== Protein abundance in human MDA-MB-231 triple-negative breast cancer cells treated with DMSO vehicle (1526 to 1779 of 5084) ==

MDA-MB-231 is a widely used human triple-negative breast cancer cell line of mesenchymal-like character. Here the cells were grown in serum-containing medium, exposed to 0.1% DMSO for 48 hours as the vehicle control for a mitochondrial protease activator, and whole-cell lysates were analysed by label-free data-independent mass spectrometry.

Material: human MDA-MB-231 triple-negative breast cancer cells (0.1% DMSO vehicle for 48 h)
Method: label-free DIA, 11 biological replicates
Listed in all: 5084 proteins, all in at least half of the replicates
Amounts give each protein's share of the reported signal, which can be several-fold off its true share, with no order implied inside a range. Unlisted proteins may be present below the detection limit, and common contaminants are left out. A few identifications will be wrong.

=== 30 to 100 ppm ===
ATP-binding cassette sub-family F member 2 (ABCF2) [Q9UG63]
Complex I assembly factor ACAD9, mitochondrial (ACAD9) [Q9H845]
Acetyl-CoA acetyltransferase, cytosolic (ACAT2) [Q9BWD1]
Peroxisomal acyl-coenzyme A oxidase 1 (ACOX1) [Q15067]
Low molecular weight phosphotyrosine protein phosphatase (ACP1) [P24666]
Double-stranded RNA-specific adenosine deaminase (ADAR) [P55265]
Acylglycerol kinase, mitochondrial (AGK) [Q53H12]
5-aminolevulinate synthase, non-specific, mitochondrial (ALAS1) [P13196]
Aldehyde dehydrogenase X, mitochondrial (ALDH1B1) [P30837]
Acidic leucine-rich nuclear phosphoprotein 32 family member E (ANP32E) [Q9BTT0]
ADP-ribosylation factor 6 (ARF6) [P62330]
ADP-ribosylation factor GTPase-activating protein 2 (ARFGAP2) [Q8N6H7]
ADP-ribosylation factor-like protein 2 (ARL2) [P36404]
ADP-ribosylation factor-like protein 8B (ARL8B) [Q9NVJ2]
Arylsulfatase K (ARSK) [Q6UWY0]
Activating signal cointegrator 1 complex subunit 3 (ASCC3) [Q8N3C0]
ATP synthase peripheral stalk subunit b, mitochondrial (ATP5PB) [P24539]
Tyrosine-protein kinase receptor UFO (AXL) [P30530]
B-cell receptor-associated protein 31 (BCAP31) [P51572]
BRCA2 and CDKN1A-interacting protein (BCCIP) [Q9P287]
B-cell CLL/lymphoma 7 protein family member C (BCL7C) [Q8WUZ0]
Caspase-1 (CASP1) [P29466]
CD2 antigen cytoplasmic tail-binding protein 2 (CD2BP2) [O95400]
Leukocyte surface antigen CD47 (CD47) [Q08722]
Complement decay-accelerating factor (CD55) [P08174]
Lymphocyte function-associated antigen 3 (CD58) [P19256]
Ceramide synthase 2 (CERS2) [Q96G23]
Charged multivesicular body protein 2a (CHMP2A) [O43633]
Charged multivesicular body protein 3 (CHMP3) [Q9Y3E7]
Charged multivesicular body protein 5 (CHMP5) [Q9NZZ3]
Cysteine and histidine-rich domain-containing protein 1 (CHORDC1) [Q9UHD1]
Inhibitor of nuclear factor kappa-B kinase subunit alpha (CHUK) [O15111]
Protein canopy homolog 2 (CNPY2) [Q9Y2B0]
Coatomer subunit zeta-1 (COPZ1) [P61923]
Cytochrome c oxidase assembly protein COX20, mitochondrial (COX20) [Q5RI15]
Cytochrome c oxidase subunit 5B, mitochondrial (COX5B) [P10606]
Cytochrome c oxidase subunit 6A1, mitochondrial (COX6A1) [P12074]
Copine-8 (CPNE8) [Q86YQ8]
Casein kinase II subunit alpha (CSNK2A1) [P68400]
Cleavage stimulation factor subunit 1 (CSTF1) [Q05048]
Beta-catenin-like protein 1 (CTNNBL1) [Q8WYA6]
Cullin-3 (CUL3) [Q13618]
Protein CutA (CUTA) [O60888]
Cytochrome b5 type B (CYB5B) [O43169]
CYFIP-related Rac1 interactor B (CYRIB) [Q9NUQ9]
CXXC motif containing zinc binding protein (CZIB) [Q9NWV4]
Dynactin subunit 1 (DCTN1) [Q14203]
DDRGK domain-containing protein 1 (DDRGK1) [Q96HY6]
Probable ATP-dependent RNA helicase DDX46 (DDX46) [Q7L014]
Probable ATP-dependent RNA helicase DDX56 (DDX56) [Q9NY93]
Delta(24)-sterol reductase (DHCR24) [Q15392]
DnaJ homolog subfamily C member 11 (DNAJC11) [Q9NVH1]
DnaJ homolog subfamily C member 8 (DNAJC8) [O75937]
DNA (cytosine-5)-methyltransferase 1 (DNMT1) [P26358]
Dipeptidyl peptidase 9 (DPP9) [Q86TI2]
Protein Dr1 (DR1) [Q01658]
Dr1-associated corepressor (DRAP1) [Q14919]
Developmentally-regulated GTP-binding protein 1 (DRG1) [Q9Y295]
D-aminoacyl-tRNA deacylase 1 (DTD1) [Q8TEA8]
Dynein light chain 1, cytoplasmic (DYNLL1) [P63167]
Interferon-induced, double-stranded RNA-activated protein kinase (EIF2AK2) [P19525]
Eukaryotic translation initiation factor 3 subunit M (EIF3M) [Q7L2H7]
Elongin-B (ELOB) [Q15370]
Elongator complex protein 1 (ELP1) [O95163]
ER membrane protein complex subunit 2 (EMC2) [Q15006]
Exosome complex component RRP41 (EXOSC4) [Q9NPD3]
Exosome complex component RRP45 (EXOSC9) [Q06265]
FAS-associated factor 2 (FAF2) [Q96CS3]
Ubiquitin-like FUBI-ribosomal protein eS30 fusion protein (FAU) [P62861]
Squalene synthase (FDFT1) [P37268]
Four and a half LIM domains protein 2 (FHL2) [Q14192]
Peptidyl-prolyl cis-trans isomerase FKBP5 (FKBP5) [Q13451]
Protein flightless-1 homolog (FLII) [Q13045]
Flotillin-1 (FLOT1) [O75955]
Ras GTPase-activating protein-binding protein 2 (G3BP2) [Q9UN86]
Transcriptional repressor p66-beta (GATAD2B) [Q8WXI9]
Gamma-glutamylcyclotransferase (GGCT) [O75223]
Mannose-1-phosphate guanylyltransferase regulatory subunit alpha (GMPPA) [Q96IJ6]
Mannose-1-phosphate guanylyltransferase catalytic subunit beta (GMPPB) [Q9Y5P6]
Guanine nucleotide-binding protein-like 1 (GNL1) [P36915]
Golgi-associated PDZ and coiled-coil motif-containing protein (GOPC) [Q9HD26]
Golgi reassembly-stacking protein 2 (GORASP2) [Q9H8Y8]
GPI-anchor transamidase component GPAA1 (GPAA1) [O43292]
Growth factor receptor-bound protein 2 (GRB2) [P62993]
Glyoxylate reductase/hydroxypyruvate reductase (GRHPR) [Q9UBQ7]
GrpE protein homolog 1, mitochondrial (GRPEL1) [Q9HAV7]
Glutamate-rich WD repeat-containing protein 1 (GRWD1) [Q9BQ67]
Gelsolin (GSN) [P06396]
General transcription factor IIF subunit 1 (GTF2F1) [P35269]
Probable E3 ubiquitin-protein ligase HERC4 (HERC4) [Q5GLZ8]
Hexokinase-2 (HK2) [P52789]
Heat shock 70 kDa protein 14 (HSPA14) [Q0VDF9]
Isocitrate dehydrogenase [NAD] subunit beta, mitochondrial (IDH3B) [O43837]
Cation-independent mannose-6-phosphate receptor (IGF2R) [P11717]
Integrin-linked kinase-associated serine/threonine phosphatase 2C (ILKAP) [Q9H0C8]
U3 small nucleolar ribonucleoprotein protein IMP3 (IMP3) [Q9NV31]
Inosine-5'-monophosphate dehydrogenase 1 (IMPDH1) [P20839]
IST1 homolog (IST1) [P53990]
Isovaleryl-CoA dehydrogenase, mitochondrial (IVD) [P26440]
Jupiter microtubule associated homolog 1 (JPT1) [Q9UK76]
Lysine-specific histone demethylase 1A (KDM1A) [O60341]
Kinesin light chain 1 (KLC1) [Q07866]
Importin subunit alpha-7 (KPNA6) [O60684]
Kinectin (KTN1) [Q86UP2]
La-related protein 1 (LARP1) [Q6PKG0]
Mitochondrial proton/calcium exchanger protein (LETM1) [O95202]
Large subunit GTPase 1 homolog (LSG1) [Q9H089]
Putative RNA-binding protein Luc7-like 2 (LUC7L2) [Q9Y383]
Mitotic spindle assembly checkpoint protein MAD2A (MAD2L1) [Q13257]
Mannosyl-oligosaccharide 1,2-alpha-mannosidase IB (MAN1A2) [O60476]
Dual specificity mitogen-activated protein kinase kinase 1 (MAP2K1) [Q02750]
MAP7 domain-containing protein 1 (MAP7D1) [Q3KQU3]
Methyl-CpG-binding domain protein 2 (MBD2) [Q9UBB5]
Membrane-bound acylglycerophosphatidylinositol O-acyltransferase MBOAT7 (MBOAT7) [Q96N66]
DNA-3-methyladenine glycosylase (MPG) [P29372]
Large ribosomal subunit protein uL13m (MRPL13) [Q9BYD1]
Large ribosomal subunit protein bL19m (MRPL19) [P49406]
Large ribosomal subunit protein uL22m (MRPL22) [Q9NWU5]
Large ribosomal subunit protein uL4m (MRPL4) [Q9BYD3]
Large ribosomal subunit protein uL29m (MRPL47) [Q9HD33]
Large ribosomal subunit protein mL62 (MRPL58) [Q14197]
Small ribosomal subunit protein uS15m (MRPS15) [P82914]
Small ribosomal subunit protein uS17m (MRPS17) [Q9Y2R5]
Small ribosomal subunit protein uS2m (MRPS2) [Q9Y399]
Small ribosomal subunit protein mS22 (MRPS22) [P82650]
Myosin-1 (MYH1) [P12882]
Myosin light chain 1/3, skeletal muscle isoform (MYL1) [P05976]
N-alpha-acetyltransferase 25, NatB auxiliary subunit (NAA25) [Q14CX7]
Condensin complex subunit 2 (NCAPH) [Q15003]
Nck-associated protein 1 (NCKAP1) [Q9Y2A7]
NADH dehydrogenase [ubiquinone] 1 alpha subcomplex subunit 12 (NDUFA12) [Q9UI09]
Na(+)/H(+) exchange regulatory cofactor NHE-RF1 (NHERF1) [O14745]
60S ribosome subunit biogenesis protein NIP7 homolog (NIP7) [Q9Y221]
Protein NipSnap homolog 3A (NIPSNAP3A) [Q9UFN0]
Omega-amidase NIT2 (NIT2) [Q9NQR4]
Nucleolar complex protein 4 homolog (NOC4L) [Q9BVI4]
Nucleolar and coiled-body phosphoprotein 1 (NOLC1) [Q14978]
Nucleolar protein 14 (NOP14) [P78316]
NPC intracellular cholesterol transporter 2 (NPC2) [P61916]
Nurim (NRM) [Q8IXM6]
Sterol-4-alpha-carboxylate 3-dehydrogenase, decarboxylating (NSDHL) [Q15738]
NudC domain-containing protein 1 (NUDCD1) [Q96RS6]
NudC domain-containing protein 2 (NUDCD2) [Q8WVJ2]
Nuclear mitotic apparatus protein 1 (NUMA1) [Q14980]
Nuclear pore complex protein Nup153 (NUP153) [P49790]
Nucleoporin Nup37 (NUP37) [Q8NFH4]
Dehydrodolichyl diphosphate synthase complex subunit NUS1 (NUS1) [Q96E22]
Oligosaccharyltransferase complex subunit OSTC (OSTC) [Q9NRP0]
Prolyl 3-hydroxylase 2 (P3H2) [Q8IVL5]
Protein kinase C and casein kinase substrate in neurons protein 2 (PACSIN2) [Q9UNF0]
Lymphokine-activated killer T-cell-originated protein kinase (PBK) [Q96KB5]
Pterin-4-alpha-carbinolamine dehydratase (PCBD1) [P61457]
PEST proteolytic signal-containing nuclear protein (PCNP) [Q8WW12]
Programmed cell death protein 5 (PDCD5) [O14737]
Sister chromatid cohesion protein PDS5 homolog A (PDS5A) [Q29RF7]
Pescadillo homolog (PES1) [O00541]
Peptidyl-prolyl cis-trans isomerase NIMA-interacting 1 (PIN1) [Q13526]
Phospholipase A-2-activating protein (PLAA) [Q9Y263]
Plexin-B2 (PLXNB2) [O15031]
Mitochondrial-processing peptidase subunit beta (PMPCB) [O75439]
Pyridoxine-5'-phosphate oxidase (PNPO) [Q9NVS9]
DNA-directed RNA polymerase II subunit RPB2 (POLR2B) [P30876]
Peptidyl-prolyl cis-trans isomerase H (PPIH) [O43447]
Phostensin (PPP1R18) [Q6NYC8]
Serine/threonine-protein phosphatase 6 catalytic subunit (PPP6C) [O00743]
PRA1 family protein 2 (PRAF2) [O60831]
5'-AMP-activated protein kinase catalytic subunit alpha-1 (PRKAA1) [Q13131]
5'-AMP-activated protein kinase subunit gamma-1 (PRKAG1) [P54619]
cAMP-dependent protein kinase type II-alpha regulatory subunit (PRKAR2A) [P13861]
U4/U6 small nuclear ribonucleoprotein Prp3 (PRPF3) [O43395]
Phosphoribosyl pyrophosphate synthase-associated protein 1 (PRPSAP1) [Q14558]
Protein PRRC2C (PRRC2C) [Q9Y520]
Prosaposin (PSAP) [P07602]
Proteasome subunit beta type-7 (PSMB7) [Q99436]
Small ribosomal subunit protein mS39 (PTCD3) [Q96EY7]
Phosphatidylserine synthase 1 (PTDSS1) [P48651]
Ras-related protein Rab-13 (RAB13) [P51153]
Ras-related protein Rab-21 (RAB21) [Q9UL25]
Ras-related protein Rab-34 (RAB34) [Q9BZG1]
Ras-related protein Rab-8A (RAB8A) [P61006]
Guanine nucleotide exchange factor MSS4 (RABIF) [P47224]
Ran-binding protein 3 (RANBP3) [Q9H6Z4]
Ras-related protein Rap-2b (RAP2B) [P61225]
Histone-binding protein RBBP7 (RBBP7) [Q16576]
RNA-binding protein 25 (RBM25) [P49756]
RNA-binding protein 8A (RBM8A) [Q9Y5S9]
RNA-binding motif, single-stranded-interacting protein 1 (RBMS1) [P29558]
Retinol dehydrogenase 11 (RDH11) [Q8TC12]
Chaperone Ric-8A (RIC8A) [Q9NPQ8]
Regulator of microtubule dynamics protein 1 (RMDN1) [Q96DB5]
Ribosomal protein uL30-like (RPL7L1) [Q6DKI1]
Regulation of nuclear pre-mRNA domain-containing protein 1B (RPRD1B) [Q9NQG5]
Reticulon-3 (RTN3) [O95197]
Protein S100-A11 (S100A11) [P31949]
Spliceosome associated factor 3, U4/U6 recycling protein (SART3) [Q15020]
Protein scribble homolog (SCRIB) [Q14160]
45 kDa calcium-binding protein (SDF4) [Q9BRK5]
Succinate dehydrogenase [ubiquinone] iron-sulfur subunit, mitochondrial (SDHB) [P21912]
Protein transport protein Sec23B (SEC23B) [Q15437]
Nucleoporin SEH1 (SEH1L) [Q96EE3]
Selenide, water dikinase 1 (SEPHS1) [P49903]
Septin-10 (SEPTIN10) [Q9P0V9]
Serpin B8 (SERPINB8) [P50452]
Splicing factor 3B subunit 6 (SF3B6) [Q9Y3B4]
SH3 domain-containing kinase-binding protein 1 (SH3KBP1) [Q96B97]
Sigma non-opioid intracellular receptor 1 (SIGMAR1) [Q99720]
Solute carrier family 12 member 7 (SLC12A7) [Q9Y666]
Electrogenic aspartate/glutamate antiporter SLC25A12, mitochondrial (SLC25A12) [O75746]
STE20-like serine/threonine-protein kinase (SLK) [Q9H2G2]
Ribosome biogenesis protein SLX9 homolog (SLX9) [Q9NSI2]
Structural maintenance of chromosomes protein 2 (SMC2) [O95347]
Survival of motor neuron-related-splicing factor 30 (SMNDC1) [O75940]
Sorting nexin-1 (SNX1) [Q13596]
Sorting nexin-12 (SNX12) [Q9UMY4]
Protein SON (SON) [P18583]
Serine/arginine repetitive matrix protein 2 (SRRM2) [Q9UQ35]
Serrate RNA effector molecule homolog (SRRT) [Q9BXP5]
Translocon-associated protein subunit gamma (SSR3) [Q9UNL2]
Metalloreductase STEAP3 (STEAP3) [Q658P3]
Syntaxin-7 (STX7) [O15400]
SUN domain-containing protein 2 (SUN2) [Q9UH99]
V-type proton ATPase 116 kDa subunit a 3 (TCIRG1) [Q13488]
Transforming growth factor-beta-induced protein ig-h3 (TGFBI) [Q15582]
Thrombospondin-1 (THBS1) [P07996]
THO complex subunit 1 (THOC1) [Q96FV9]
THO complex subunit 3 (THOC3) [Q96J01]
Nucleolysin TIAR (TIAL1) [Q01085]
Mitochondrial import inner membrane translocase subunit Tim23 (TIMM23) [O14925]
Transmembrane 9 superfamily member 2 (TM9SF2) [Q99805]
Transmembrane protein 214 (TMEM214) [Q6NUQ4]
Protein disulfide-isomerase TMX3 (TMX3) [Q96JJ7]
DNA topoisomerase 2-beta (TOP2B) [Q02880]
Trophoblast glycoprotein (TPBG) [Q13641]
Trafficking protein particle complex subunit 3 (TRAPPC3) [O43617]
Thyroid receptor-interacting protein 6 (TRIP6) [Q15654]
Translin (TSN) [Q15631]
Splicing factor U2AF 35 kDa subunit (U2AF1) [Q01081]
Ubiquilin-1 (UBQLN1) [Q9UMX0]
UBX domain-containing protein 1 (UBXN1) [Q04323]
Ubiquitin carboxyl-terminal hydrolase isozyme L3 (UCHL3) [P15374]
Protein unc-45 homolog A (UNC45A) [Q9H3U1]
Ubiquitin carboxyl-terminal hydrolase 14 (USP14) [P54578]
Vitamin K epoxide reductase complex subunit 1 (VKORC1) [Q9BQB6]
Vacuolar protein sorting-associated protein 33B (VPS33B) [Q9H267]
Visinin-like protein 1 (VSNL1) [P62760]
WW domain-binding protein 11 (WBP11) [Q9Y2W2]
WW domain-binding protein 2 (WBP2) [Q969T9]
WD repeat-containing protein 3 (WDR3) [Q9UNX4]
Protein YIF1A (YIF1A) [O95070]
Protein YIPF3 (YIPF3) [Q9GZM5]
ATP-dependent zinc metalloprotease YME1L1 (YME1L1) [Q96TA2]
YTH domain-containing family protein 2 (YTHDF2) [Q9Y5A9]
DBIRD complex subunit ZNF326 (ZNF326) [Q5BKZ1]
Zinc finger Ran-binding domain-containing protein 2 (ZRANB2) [O95218]